**Olfm4, Olfactomedin-4, Mus musculus [Q3UZZ4]**

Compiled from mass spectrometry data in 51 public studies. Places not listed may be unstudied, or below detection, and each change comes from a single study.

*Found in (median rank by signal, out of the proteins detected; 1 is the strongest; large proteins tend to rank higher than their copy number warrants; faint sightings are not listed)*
Hoxb8-derived neutrophils	no. 58 of 3900 (1 study)
intestinal organoids	no. 140 of 4600 (3 studies, 21 to 710)
bone marrow neutrophils	no. 190 of 4000 (3 studies, 140 to 280)
intestinal crypt (Paneth cell-enriched)	no. 270 of 1000 (1 study)
blood myeloid cells	no. 840 of 6000 (1 study)
lung neutrophils	no. 700 of 4000 (2 studies, 230 to 1200)
Paneth cells	no. 1000 of 4600 (1 study)
bronchoalveolar lavage fluid	no. 550 of 1300 (2 studies, 460 to 650)
Paneth cells (Mus musculus with Salmonella enterica)	no. 1100 of 4600 (1 study)
synovial fluid	no. 700 of 2000 (1 study)
pancreatic cancer organoids	no. 1200 of 5100 (1 study)
lineage-negative bone marrow cells	no. 1200 of 4000 (1 study)
bone marrow	no. 1300 of 4400 (4 studies, 570 to 1300)
blood plasma	no. 960 of 2400 (1 study)
calvaria	no. 1700 of 4600 (1 study)
femur	no. 2000 of 6200 (1 study)
small intestine epithelium	no. 1700 of 4200 (2 studies, 1500 to 1900)
jejunum	no. 2000 of 5400 (3 studies, 1400 to 3000)
monocytic MDSCs	no. 1100 of 1900 (1 study)
pelvis	no. 2100 of 6100 (1 study)
forearm bone	no. 2400 of 6400 (1 study)
small intestine	no. 2300 of 6000 (2 studies, 1500 to 3100)
AML cells	no. 2500 of 5600 (1 study)
saliva	no. 1900 of 2700 (1 study)
intestine	no. 3400 of 8000 (1 study)
lung	no. 3200 of 6400 (6 studies, 2100 to 6200)
ileum	no. 3200 of 6100 (1 study)
preosteoclasts	no. 3200 of 5600 (1 study)
spleen	no. 4200 of 7900 (4 studies, 3000 to 5700)
liver	no. 3800 of 6000 (3 studies, 3300 to 4300)
blood progenitor cells	no. 4600 of 8300 (1 study)
colon epithelial cells	no. 5100 of 7700 (1 study)

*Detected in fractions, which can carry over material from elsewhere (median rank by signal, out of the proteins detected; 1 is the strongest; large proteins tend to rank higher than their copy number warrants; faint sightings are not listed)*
blood serum, extracellular vesicles (Mus musculus with Leishmania infantum)	no. 74 of 280 (1 study)
bone marrow neutrophils, neutrophil extracellular traps (Mus musculus with SFTS virus)	no. 400 of 4200 (1 study)
bone marrow neutrophils, neutrophil extracellular traps	no. 670 of 4600 (1 study)

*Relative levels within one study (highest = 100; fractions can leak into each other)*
intestinal crypt (Paneth cell-enriched) 100, intestinal smooth muscle 12
bone marrow 100, small intestine 39, spleen 16, lung 16

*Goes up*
bronchoalveolar lavage fluid of mice; LPS (48 h) vs unchallenged, wild type mice: 9.3-fold
bronchoalveolar lavage fluid of mice; LPS (48 h) vs unchallenged, mannose receptor knockout mice: 8-fold
decellularized extracellular matrix of colon from mice; DSS colitis day 10 vs healthy: 66-fold (n=5)
decellularized extracellular matrix of colon from mice; DSS colitis day 38 vs healthy: 36-fold (n=5)
forepaws of mice; RDEB vs wild type, 3-4 weeks old: quantified only in RDEB 4 wk (n=3)
neutrophils differentiated from mouse Hoxb8 cells for 4 days vs mouse Hoxb8 cell-derived progenitors, before differentiation; day 4 neutrophils vs day 0 progenitors, control cells: quantified only in d4 control (n=3)
mitochondria-enriched fractions from early-passage intestinal organoids of C57BL/6 mice; Keap1 knockdown vs wild type: 46-fold (n=3)
mini-gut organoids grown from mouse Lgr5+ intestinal stem cells in Matrigel; differentiated enterocyte-like state (Wnt inhibition with IWP-2) vs crypt-like state (Wnt stimulation with CHIR99021): 2.6-fold (n=3)
mini-gut organoids grown in Matrigel from mouse Lgr5+ intestinal stem cells; differentiated (Wnt inhibition, IWP-2) vs crypt-like (Wnt stimulation, CHIR99021): 2.6-fold (n=3)
kidney of mice with hepatocyte-specific Uox deletion and control mice; liver-specific Uox knockout vs control: quantified only in Uox cko (n=6)
purified monocytic myeloid-derived suppressor cells differentiated ex vivo from bone marrow of C57BL/6 mice vs ex vivo differentiated bone marrow-derived myeloid cells of C57BL/6 mice cultured in B16F0-MCSF conditioned medium; monocytic MDSC vs TAM: 12-fold (n=3)

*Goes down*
FACS-sorted blood progenitor cells from mice; GATA-2 -77 enhancer mutant vs wild type: 43-fold (n=3)
membrane fraction of bone marrow cells from INR leukemic mice cultured ex vivo; methyl beta-cyclodextrin (24 h) vs vehicle: 2.4-fold (n=3)
culture medium of mini-gut organoids grown from mouse Lgr5+ intestinal stem cells; differentiated enterocyte-like state (Wnt inhibition with IWP-2) vs crypt-like state (Wnt stimulation with CHIR99021): 2-fold (n=2)
small intestinal organoids from VillinCreER T2 Cdk8 flox/flox Cdk19 knockout mice; 4-OHT-induced Cdk8 deletion (Cdk8/19 knockout) vs ethanol vehicle: 2.1-fold (n=3)
liver of C57BL/6J mice; 4 weeks vs 1 week of age: quantified only in 1 week (n=10)
back skin of adult mice; zileuton vs vehicle gel, both with imiquimod: 3.3-fold (n=6)
back skin of adult mice; cligosiban vs vehicle gel, both with imiquimod: 5.8-fold (n=6)
back skin of adult mice; anti-IL-17RA antibody vs vehicle gel, both with imiquimod: 5.9-fold (n=6)
spleen of C57BL/6J mice; 4 weeks vs 1 week of age: 6.2-fold (n=10)

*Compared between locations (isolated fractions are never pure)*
laser-capture microdissected regions of mouse small intestine; crypt region (Paneth cell-enriched) vs smooth muscle: 8.7-fold higher (n=3)
Mus musculus; Lgr5-high cells vs Lgr5-low cells: 4.5-fold higher (n=12)